== Pdcd11 (Protein RRP5 homolog) in Mus musculus (entries 1 to 157 of 315) ==

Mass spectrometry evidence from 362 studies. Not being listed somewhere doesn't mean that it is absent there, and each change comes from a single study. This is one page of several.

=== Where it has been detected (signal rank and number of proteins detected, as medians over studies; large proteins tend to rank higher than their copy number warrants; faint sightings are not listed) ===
N9 microglia  rank 62 of 6300 (1 study)
NSC-34 cells  rank 62 of 6300 (1 study)
ML-1 cells  rank 100 of 7000 (1 study)
LLC cells  rank 100 of 5500 (1 study)
MH22a cells  rank 120 of 6300 (1 study)
lymph node T cells  rank 170 of 7000 (1 study)
B16-F10 cells  rank 180 of 7400 (1 study)
E0771 cells  rank 260 of 6000 (1 study)
Hepa 1-6 cells  rank 310 of 7800 (1 study)
activated CD4+ T cells  rank 240 of 4600 (2 studies, 160 to 330)
colon epithelium (Mus musculus with Citrobacter rodentium)  rank 320 of 6300 (1 study)
spermatogonia  rank 310 of 5900 (2 studies, 170 to 440)
gastruloids  rank 320 of 5000 (1 study)
embryo head  rank 410 of 7400 (1 study)
muscle satellite cells  rank 260 of 2700 (1 study)
activated B cells  rank 480 of 7800 (2 studies, 380 to 580)
blood progenitor cells  rank 500 of 8300 (1 study)
Ba/F3 cells  rank 400 of 4900 (3 studies, 370 to 410)
B16 cells  rank 460 of 5600 (1 study)
Th2 cells  rank 520 of 7200 (2 studies, 370 to 680)
Th17 cells  rank 450 of 4600 (2 studies, 300 to 610)
retinal progenitor cells  rank 460 of 4700 (1 study)
kidney tubules  rank 530 of 6100 (2 studies, 520 to 540)
embryo  rank 520 of 5700 (1 study)
preCFU-E bone marrow progenitors  rank 460 of 4400 (1 study)
colon epithelial cells  rank 570 of 6800 (3 studies, 370 to 1400)
spermatocytes  rank 590 of 7000 (1 study)
embryonic stem cells  rank 540 of 4900 (26 studies, middle half 290 to 1000)
cortical astrocytes  rank 630 of 6500 (1 study)
cytotoxic T cells  rank 630 of 6600 (5 studies, 560 to 680)
pluripotent stem cells  rank 660 of 7000 (1 study)
Y1 cells  rank 460 of 3400 (1 study)
head  rank 630 of 5800 (1 study)
LM3 cells  rank 630 of 5800 (1 study)
primary neurons  rank 840 of 9200 (1 study)
fibroblasts  rank 710 of 6400 (2 studies, 540 to 890)
preMegE bone marrow progenitors  rank 620 of 4200 (1 study)
dendritic cells  rank 230 of 560 (1 study)
spinal cord neural stem cells  rank 720 of 5400 (1 study)
T-cell blasts  rank 650 of 4100 (1 study)
CGR8 cells  rank 800 of 6000 (1 study)
IMG microglial cells  rank 930 of 7700 (2 studies, 840 to 1000)
Neuro-2a cells  rank 890 of 6900 (3 studies, 660 to 980)
Pfa1 cells  rank 690 of 4100 (1 study)
mIMCD-3 cells  rank 750 of 4700 (1 study)
spleen B cells  rank 860 of 5900 (2 studies, 730 to 980)
CD8+ T cells  rank 920 of 6500 (14 studies, middle half 610 to 1300)
MutuDC cells  rank 930 of 6400 (1 study)
naive CD8+ T cells  rank 800 of 4700 (2 studies, 480 to 1100)
BV-2 cells  rank 920 of 6100 (4 studies, 600 to 1700)
CLU177 cells  rank 770 of 4100 (1 study)
anterior presomitic mesoderm  rank 1000 of 7500 (1 study)
hepatoma cells  rank 1200 of 8600 (1 study)
somites  rank 1100 of 7500 (1 study)
AML cells  rank 980 of 5600 (1 study)
immortalized macrophages  rank 940 of 4900 (1 study)
BMA3.1A7 cells  rank 1000 of 5500 (1 study)
RAW264.7 cells  rank 980 of 5100 (4 studies, 410 to 1500)
testis  rank 1300 of 8400 (3 studies, 390 to 4600)
NIH-3T3 cells  rank 960 of 4600 (8 studies, middle half 780 to 1200)
posterior presomitic mesoderm  rank 1200 of 7400 (1 study)
J774A.1 cells  rank 1100 of 5900 (1 study)
CT26 cells  rank 710 of 2100 (1 study)
CD4+ T cells  rank 1300 of 6600 (8 studies, middle half 630 to 1700)
T cells  rank 1200 of 6100 (3 studies, 400 to 1600)
AML12 cells  rank 1000 of 4100 (3 studies, 990 to 1500)
primary myoblasts  rank 1100 of 5000 (2 studies, 450 to 1800)
B cells  rank 1300 of 6000 (3 studies, 230 to 1300)
lung tumor-derived cells  rank 690 of 1800 (1 study)
C2C12 cells  rank 1300 of 6100 (2 studies, 720 to 2000)
lung adenocarcinoma cells  rank 1300 of 5500 (1 study)
MEF cells  rank 1300 of 5100 (1 study)
lineage-negative bone marrow cells  rank 1200 of 4000 (1 study)
spinal cord stem cell cultures  rank 1300 of 4900 (1 study)
muscle stem cells  rank 1400 of 5900 (2 studies, 560 to 2300)
intestinal crypt (Paneth cell-enriched)  rank 590 of 1000 (1 study)
naive CD4+ T cells  rank 1200 of 3800 (3 studies, 770 to 1200)
bone marrow pro/pre-B cells  rank 1200 of 4200 (1 study)
intestinal organoids  rank 1400 of 5300 (2 studies, 770 to 2000)
embryonic fibroblasts  rank 1400 of 5000 (23 studies, middle half 790 to 1800)
pre-B cells  rank 1100 of 3100 (1 study)
hepatocytes  rank 1700 of 7100 (2 studies, 720 to 2700)
osteoclasts  rank 1200 of 3400 (1 study)
colon  rank 2000 of 8800 (3 studies, 940 to 3000)
lung tumor  rank 1500 of 5000 (2 studies, 1100 to 1900)
spleen  rank 1900 of 7800 (8 studies, middle half 1300 to 3000)
cortical neurons (Mus musculus with West Nile virus)  rank 1500 of 4800 (1 study)
Hoxb8 progenitor cells  rank 1500 of 4800 (1 study)
induced regulatory T cells  rank 1300 of 3800 (1 study)
neocortex  rank 1600 of 5100 (1 study)
hematopoietic progenitor cells  rank 1800 of 6600 (1 study)
skin fibroblasts  rank 1700 of 5400 (1 study)
gastric epithelial cells  rank 1500 of 4400 (1 study)
tenocytes  rank 1800 of 6200 (1 study)
Hoxb8-FL cells  rank 1200 of 2600 (1 study)
natural killer cells  rank 1600 of 4600 (2 studies, 1300 to 1800)
pancreatic cancer organoids  rank 1700 of 5100 (1 study)
LSK hematopoietic stem and progenitor cells  rank 930 of 1500 (1 study)
MIN6 cells  rank 2200 of 8300 (1 study)
small cell lung cancer cells  rank 1800 of 5700 (1 study)
blastocyst  rank 1600 of 4300 (4 studies, 710 to 2600)
cancer-associated fibroblasts  rank 1800 of 5500 (1 study)
peritoneal mast cells  rank 1700 of 4700 (1 study)
lung fibroblasts  rank 2100 of 7100 (1 study)
lung  rank 2200 of 7500 (6 studies, 1500 to 6300)
Pfa1 embryonic fibroblasts  rank 1100 of 1900 (1 study)
spinal cord macrophages  rank 2400 of 8400 (1 study)
colon (Mus musculus with Citrobacter rodentium)  rank 1800 of 4700 (1 study)
activated splenocytes  rank 1800 of 5000 (1 study)
EpH4 cells  rank 1100 of 1800 (1 study)
round spermatids  rank 2100 of 6100 (2 studies, 1600 to 2500)
neural stem cells  rank 1700 of 4000 (3 studies, 1600 to 3200)
marginal zone B cells  rank 1900 of 4900 (1 study)
splenic marginal zone B cells  rank 1900 of 4900 (1 study)
pancreatic epithelial cells  rank 2000 of 5400 (1 study)
peritoneal exudate cells  rank 1900 of 4700 (1 study)
microglia  rank 2400 of 7200 (4 studies, 850 to 4300)
pancreas  rank 2500 of 7400 (2 studies, 1800 to 3100)
preosteoclasts  rank 2200 of 5600 (1 study)
immortalized bone marrow-derived macrophages  rank 1900 of 4400 (5 studies, 1100 to 3000)
alveolar macrophages  rank 1900 of 4000 (1 study)
bone marrow monocytes  rank 1900 of 4100 (1 study)
cortical GFP-negative cells  rank 1700 of 3200 (1 study)
bone marrow inflammatory monocytes  rank 2600 of 6700 (1 study)
thymus  rank 2800 of 7900 (2 studies, 2000 to 3600)
mammary tumor cells  rank 1600 of 2700 (1 study)
GT1-7 cells  rank 2000 of 4200 (1 study)
bEnd.3 cells  rank 2300 of 5300 (2 studies, 1200 to 3400)
pericytes  rank 2200 of 5000 (1 study)
Hoxb8-derived macrophages  rank 2300 of 5100 (2 studies, 1100 to 3400)
glomeruli  rank 3100 of 9700 (1 study)
cortical neurons  rank 2400 of 5500 (5 studies, 1300 to 3300)
bone marrow-derived macrophages  rank 2500 of 6200 (6 studies, 440 to 3500)
3T3-L1 adipocytes  rank 1800 of 3000 (1 study)
forebrain  rank 2900 of 7600 (1 study)
kidney medullary cells  rank 2200 of 4200 (1 study)
heart  rank 2700 of 6500 (3 studies, 2500 to 3100)
paw skin  rank 2800 of 6900 (2 studies, 1900 to 3800)
intestinal epithelial cells  rank 2900 of 7300 (1 study)
cardiac outflow tract  rank 2800 of 6200 (1 study)
γδT17 cells  rank 2800 of 6100 (1 study)
lymph node fibroblastic reticular cells  rank 1900 of 2800 (1 study)
macrophages  rank 2700 of 5500 (2 studies, 2300 to 3000)
8-cell embryo  rank 2300 of 3900 (2 studies, 1600 to 3000)
liver  rank 2900 of 6000 (31 studies, middle half 2000 to 3500)
pancreatic islets  rank 3600 of 8400 (3 studies, 3400 to 3600)
iKras PDAC cells  rank 2900 of 5100 (1 study)
kidney  rank 3500 of 7700 (6 studies, 1800 to 5200)
brain  rank 3800 of 8600 (4 studies, 2000 to 5000)
fetal liver HSPCs  rank 2500 of 3800 (1 study)
back skin  rank 2500 of 3600 (1 study)
calvarial osteoblasts  rank 2900 of 4800 (1 study)
diaphragm  rank 3300 of 6100 (1 study)
ileum  rank 3400 of 6100 (1 study)
ovary  rank 3700 of 6900 (2 studies, 2500 to 4900)
striatum  rank 4200 of 8800 (1 study)
skeletal muscle  rank 3900 of 7500 (2 studies, 2600 to 5100)